Title: aceF, Dihydrolipoyllysine-residue acetyltransferase component of pyruvate dehydrogenase complex, Escherichia coli

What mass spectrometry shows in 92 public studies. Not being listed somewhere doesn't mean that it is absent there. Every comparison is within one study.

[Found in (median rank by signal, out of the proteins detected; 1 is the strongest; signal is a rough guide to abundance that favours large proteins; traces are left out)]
adhered cells — rank 16 of 1000 (1 study)
cultured cells (Escherichia coli with Escherichia virus T7) — rank 35 of 2700 (1 study)
cultured cells (Escherichia coli with Piromyces finnis) — rank 29 of 1600 (1 study)
cultured cells — rank 51 of 1600 (72 studies, middle half 29 to 100)
cultured cells (Escherichia coli with Eggerthella lenta) — rank 47 of 1300 (1 study)
biofilm — rank 110 of 2100 (2 studies, 110 to 120)
cultured cells (Escherichia coli with Escherichia phage hildybeyeler) — rank 130 of 2400 (1 study)
SNU-C5 cells (Homo sapiens with Escherichia coli) — rank 2000 of 9100 (1 study)

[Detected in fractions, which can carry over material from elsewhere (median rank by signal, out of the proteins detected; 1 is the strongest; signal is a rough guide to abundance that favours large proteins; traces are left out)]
cultured cells, membrane vesicles, gradient fraction 4 — rank 2 of 2000 (1 study)
cultured cells, 40S particles — rank 2 of 1000 (1 study)
cultured cells, membrane vesicles, gradient fraction 3 — rank 4 of 1600 (1 study)
cultured cells, 50S ribosomal particles — rank 3 of 860 (1 study)
cultured cells, inclusion bodies — rank 6 of 1100 (1 study)
cultured cells, membrane vesicles, gradient fraction 5 — rank 13 of 2000 (1 study)
cultured cells, 30S ribosomal particles — rank 33 of 1000 (1 study)
cultured cells, OOPS interphase — rank 40 of 1100 (1 study)
cultured cells, soluble high molecular weight fraction — rank 78 of 1800 (1 study)
cultured cells, Tris-soluble fraction — rank 60 of 830 (1 study)
cultured cells, protein aggregates — rank 120 of 2400 (1 study)
cultured cells, Tris/SDS-soluble fraction — rank 63 of 650 (1 study)
cultured cells, membranes — rank 100 of 1600 (2 studies, 10 to 200)
cultured cells, ribosomes — rank 66 of 660 (1 study)
cultured cells, soluble fraction — rank 140 of 2100 (1 study)
colony biofilm, outer membrane and extracellular matrix — rank 75 of 610 (1 study)
culture medium (Escherichia phage lambda with Escherichia coli) — rank 130 of 1500 (1 study)
cultured cells, Tris/Triton X-100-soluble fraction — rank 110 of 820 (1 study)
cultured cells, insoluble fraction — rank 150 of 1500 (4 studies, 38 to 280)
cultured cells, extracellular vesicles — rank 130 of 660 (2 studies, 100 to 150)

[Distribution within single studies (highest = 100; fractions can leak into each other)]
fractions of cultured cells: membrane vesicles, gradient fraction 4 100, membrane vesicles, gradient fraction 3 38, membrane vesicles, gradient fraction 5 20, membranes 20, down to membrane vesicles, gradient fraction 8 5

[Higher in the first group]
Escherichia coli cells | pta mutant vs wild type | 2.7× (n=3)
Escherichia coli W3110 Δrha cells carrying a rhamnose-inducible expression vector, grown in LB | periplasmic hGH production (DsbA signal peptide) vs empty vector | 2.4× (n=3)
Escherichia coli W3110 Δrha cells carrying a rhamnose-inducible expression vector, grown in LB | periplasmic hGH production (Hbp signal peptide) vs empty vector | 1.7× (n=3)
Escherichia coli W3110 Δrha cells carrying a rhamnose-inducible expression vector, grown in LB | periplasmic hGH production (OmpA signal peptide) vs empty vector | 1.8× (n=3)
uropathogenic Escherichia coli CFT073 cells grown in MOPS glucose minimal medium | aerobic vs anaerobic growth, wild type | 2.6× (n=3)
Escherichia coli K-12 MG1655 cells grown in MOPS glucose minimal medium | aerobic vs anaerobic growth, wild type | 2.2× (n=3)
Escherichia coli K-12 cells growing in LB | 90 min outgrowth vs stationary phase (0 min) | 2.4× (n=2)
Escherichia coli K-12 MG1655 cultures | 5x rnpA49 amplification vs rnpA49 parent, both at 40 C | 1.4× (n=2)
Escherichia coli BW25113 cells grown in M9 minimal medium | glucose plus casamino acids vs glucose only, wild type | 1.8× (n=3)
Escherichia coli BW25113 cells grown in M9 minimal medium | glucose plus casamino acids vs glucose only, argR deletion | 2.1× (n=3)
soluble fraction of E. coli delta metC cells grown in minimal medium to stationary phase | Resc4 expression vs natural metC expression | 1.9× (n=3)
human SNU-C5 colorectal cancer cells | EPEC-0 infection (2 h) vs uninfected | 22× (n=2)
human SNU-C5 colorectal cancer cells | EPEC-1 infection (2 h) vs uninfected | 120× (n=2)
human SNU-C5 colorectal cancer cells | EPEC-2 infection (2 h) vs uninfected | 90× (n=2)
human SNU-C5 colorectal cancer cells | EPEC-1 TirAA infection (2 h) vs uninfected | 150× (n=2)

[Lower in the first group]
Escherichia coli K-12 MG1655 cells | L31 deletion vs wild type | 1.8× (n=3)
20S particles from sucrose gradients of Escherichia coli K-12 cells vs 30S ribosomal particles from sucrose gradients of Escherichia coli K-12 cells | 20S particles vs 30S particles, both in rneΔMTS strain | 9.6× (n=3)
Escherichia coli ATCC 25922 grown to early stationary phase in Mueller-Hinton broth | nitroxoline-resistant mutant M10 vs wild type | 2.1× (n=4)
Escherichia coli K-12 MG1655 cultures in minimal medium | 0.95 mM glyphosate from start (chronic) vs vehicle control | 1.8× (n=3)
Escherichia coli cells grown in M9 minimal medium | strain LY177 vs strain BW25113, both in glucose | 1.7× (n=3)

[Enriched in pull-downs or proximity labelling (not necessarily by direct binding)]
probe-labelled proteins enriched from live Escherichia coli K12 ΔpdxJ cells | PL5 probe enrichment vs DMSO | 2.2× (n=3)
Escherichia coli cultures labelled with lipoic acid probe and enriched on avidin beads | probe 1 (100 µM) vs DMSO | 3.1× (n=4)
phagosome lumen proximity-labeling pull-downs from immortalized mouse bone marrow-derived macrophages | HRP-coated E. coli phagosome labeling vs unlabeled E. coli control | quantified only in HRP E. coli (n=3)

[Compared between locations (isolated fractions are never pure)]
Escherichia coli cultured cells | outer membrane vesicles vs parent whole bacteria | 1.6× lower (n=3)